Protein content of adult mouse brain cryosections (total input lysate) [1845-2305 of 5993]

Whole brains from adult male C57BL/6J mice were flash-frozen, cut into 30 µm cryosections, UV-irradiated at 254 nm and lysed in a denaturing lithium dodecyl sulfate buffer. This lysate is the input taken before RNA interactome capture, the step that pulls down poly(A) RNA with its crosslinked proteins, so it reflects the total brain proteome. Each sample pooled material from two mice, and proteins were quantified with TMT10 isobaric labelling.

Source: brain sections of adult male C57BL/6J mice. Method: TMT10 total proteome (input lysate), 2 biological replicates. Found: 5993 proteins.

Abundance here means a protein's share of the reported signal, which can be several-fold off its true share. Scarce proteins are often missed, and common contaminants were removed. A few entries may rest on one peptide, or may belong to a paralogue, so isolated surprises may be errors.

gene_name,share (ppm)
Dock4,120
Slc25a10,120
Rps19,120
Dnajb11,120
Ablim1,120
Mpp5,120
Grm2,120
Tomm40l,120
Farsa,120
Hgs,120
Gbf1,120
Slc25a46,120
Nup205,120
Pde1a,120
Hmga1,120
Hbs1l,120
Mvp,120
Gde1,120
Pcyox1l,120
Sart1,120
Stat5b,120
Akap9,120
Mtmr9,120
Abcf1,120
Vac14,120
Gria4,110
Prps1l3,110
Tex2,110
Sh3gl1,110
Als2,110
Itih5,110
Arhgef2,110
Rpl24,110
Prpf6,110
Efhd2,110
Eif4a1,110
Aplp2,110
Pak2,110
Anxa3,110
Ilk,110
Slc9a6,110
Dgkz,110
Fam171a2,110
Luc7l3,110
Lnpk,110
Tanc2,110
Srpra,110
Atp5pf,110
Adissp,110
Wdr13,110
Gpaa1,110
Osbp,110
Ppp2r5e,110
As3mt,110
Akr7a2,110
Rpl9,110
Grm7,110
Ddost,110
Ace,110
Arfgef3,110
Ylpm1,110
Cyld,110
Sgpl1,110
Ptpra,110
Pgk2,110
Ttyh2,110
Ndufb4,110
Eif3e,110
Copg1,110
Kyat3,110
Gabra3,110
Itga6,110
Dmtn,110
Dync1i1,110
Sec16a,110
Rpl35a,110
Etnppl,110
Gm20547,110
Arfgap3,110
Htra2,110
Itm2b,110
Pgam2,110
Magi2,110
Rabgap1l,110
Pmpcb,110
Col6a2,110
Cert1,110
Mark1,110
Ddc,110
Impact,110
Gstk1,110
Naga,110
Nt5c2,110
Rftn2,110
Stt3b,110
Ngly1,110
mt-Co3,110
Ccar2,110
Cacnb4,110
Aamp,110
Ndufa13,110
Strbp,110
Snx1,110
Pip5k1c,110
Ubash3b,110
Ccar1,110
Nup160,110
Trappc12,110
Rab39b,110
Nit2,110
Rpl12,110
Gmfb,110
Fyn,110
Pld3,110
Ahnak2,110
Agxt2,110
Armh3,110
Pnn,110
Phf24,110
Plekha6,110
Cdkl5,110
Mpi,110
Ythdc1,110
Rgs6,110
Ctsb,110
Cth,110
Cherp,110
Ppp6c,110
Gsk3a,110
Jam2,110
Isyna1,110
Kif5a,110
Dpp8,110
Anxa2,110
Mlycd,110
Cdc42ep4,110
Hacd3,110
Chordc1,110
Washc4,110
Naxd,110
Coro2a,110
Tars2,110
Oga,110
Sms,110
Fubp3,110
Ppfia2,110
Aox1,110
Ndufaf1,110
Rac3,110
Cds2,110
M6pr,110
Fmnl2,100
Pik3c3,100
Cspg4,100
Mesd,100
Rtn4ip1,100
Crk,100
Coasy,100
Stmn1,100
Obsl1,100
Cdh11,100
Slc25a23,100
Mob2,100
Bcam,100
Edc4,100
Nipsnap1,100
Pycr3,100
Rnmt,100
Elmo2,100
Hmox2,100
Rab21,100
Dpp7,100
Macroh2a2,100
Mtmr1,100
Usp46,100
Rpl10,100
Prickle2,100
Rpl18,100
Mtr,100
Tmx2,100
Golga3,100
Ipo9,100
Reps1,100
Plch2,100
Mtrex,100
Prkar1b,100
Rassf8,100
Adhfe1,100
Sema4a,100
Zc3h18,100
Thoc1,100
Pithd1,100
Rbbp6,100
Pdpr,100
Tnni3,100
Prkag2,100
Avl9,100
Slc22a23,100
Lsm12,100
Col18a1,100
Cpt1c,100
Olfm1,100
F2,100
Flad1,100
Sik3,100
Cyb5r3,100
Cenpv,100
Prom1,100
Cmpk2,100
Ca14,100
Hcn1,100
Stat3,100
Lrrc57,100
Zadh2,100
Sec63,100
Epdr1,100
Hmgcl,100
Exoc7,100
Mpdz,100
Rps15a,100
Nckipsd,100
Dcaf7,99
Rnf123,99
Nans,99
Lonp2,99
Apc,99
Bcap29,99
Cbln1,98
Cdk16,98
Jakmip3,98
Csnk2a2,98
Spr,98
Tm9sf4,98
Cog7,98
Trim32,98
Eif2b1,98
Lamtor1,98
Hist2h4,98
F3,97
Nup133,97
Txnl1,97
Prpf4,97
Coq9,97
Tsc2,97
Prpf31,97
Slmap,97
Arhgef11,97
Cgn,97
Dmxl1,97
Aldh16a1,97
Arih1,97
Kif13b,96
Ampd2,96
Agpat4,96
Ripor1,96
Upf2,96
Cnrip1,96
Gss,96
Igf2r,96
Dnajc7,96
Ddx21,96
Nucks1,96
Stat1,96
Pip4k2b,96
Slc20a2,96
Metap2,96
Wdr11,96
Fryl,95
Serpinf2,95
Fah,95
Cyb5a,95
Wwox,95
Lactb,95
Tsn,95
Nid2,95
Nup93,95
Sorcs2,94
Nup107,94
Rb1cc1,94
Itih1,94
Rwdd1,94
Gsk3b,94
Ndufaf2,94
Tmed7,94
Slc25a21,94
Prdx5,94
Tbl2,94
Snx4,94
Diras1,94
Sh3bgrl3,94
Syngr1,94
Isca2,93
Skic2,93
Ube2z,93
Lrp1b,93
Osbpl6,93
Wbp11,93
Nt5e,93
Gtf2i,93
Pdxdc1,93
Hnrnph1,93
Agps,93
Hmgcs1,93
Wdr20,93
Cpne7,93
Pecr,93
Pex1,93
Phka2,93
Smarce1,93
Czib,93
BC017158,93
Supt6h,93
Mri1,93
Sypl1,93
Atg7,92
Nme1,92
Wasf3,92
Rabggtb,92
Elavl3,92
Dgki,92
Slc30a9,92
Fbxo22,92
Hsd11b1,92
Coq3,92
Sf3a3,92
Col14a1,92
Pgbd5,92
Mtap,92
Dek,92
Rab6b,91
Sec22b,91
Psmc6,91
Elp3,91
Oxnad1,91
Lpgat1,91
Pum1,91
Thnsl1,91
Stt3a,91
Pde4b,91
Epm2aip1,91
Plcb3,91
Cutc,90
Fn3k,90
Cpsf7,90
Lclat1,90
Abca1,90
Pdk2,90
Prex1,90
Eif2a,90
Scrib,90
Mpz,90
Tmem135,90
Slc43a2,90
Atxn2l,90
Gpt2,90
Tnpo1,90
Psma2,90
Lcmt1,90
Drg1,90
Arl8b,89
Synpo,89
Rbp1,89
Strip1,89
Sec62,89
Nhlrc2,89
Abcf3,89
Slc22a12,89
Slc4a3,89
Kcnq2,89
Ncoa7,89
Uap1l1,89
Coq6,89
Dhx29,89
Arhgap30,89
Rpl21,89
Chn2,88
Hmgb2,88
Msra,88
Fahd2a,88
Itih2,88
Rpl19,88
Rpsa,88
Itih3,88
Magohb,88
Acap2,88
Papss2,88
Traf3,88
Prr36,88
Ston2,88
Ascc3,88
Ap3m2,88
Togaram1,88
Ube2k,88
Ildr2,88
Dhx30,88
Ppp2r2a,88
Acss3,88
Slc39a7,87
Dzank1,87
Naa25,87
Ndufa6,87
Srp68,87
Wdr82,87
A0A140T8T3,87
Shisa6,87
Pcdh7,87
Copg2,87
Hdgfl2,87
Abcg2,87
Shmt2,87
Tmed10,87
Nat8f3,87
Atl2,87
Ptgfrn,87
Pdp1,87
Acsl3,87
Csnk1e,86
Mpp3,86
Get4,86
Fxr2,86
Arf4,86
Aspdh,86
Uap1,86
Mcu,86
Gm20390,86
Fmo2,86
Smcr8,86
Api5,86
Prkag1,86
Stk32c,86
Numbl,86
Atl3,86
Syt3,86
Ncs1,86
Jak1,86
Clpx,86
Ubap2l,86
Actr1a,86
Rabgap1,86
Elob,85
Ermn,85
Rbm15,85
Armc1,85
Ptbp2,85
Fam234a,85
Cisd1,85
Tbc1d8b,85
Cnn3,85
Yme1l1,85
Psmb4,85
Specc1,85
Ddx23,85
Slc11a2,85
Stx4,85
Alg5,84
Sez6l2,84
Zranb2,84
Lcp1,84
Bcat1,84
Ugt8,84
Uchl5,84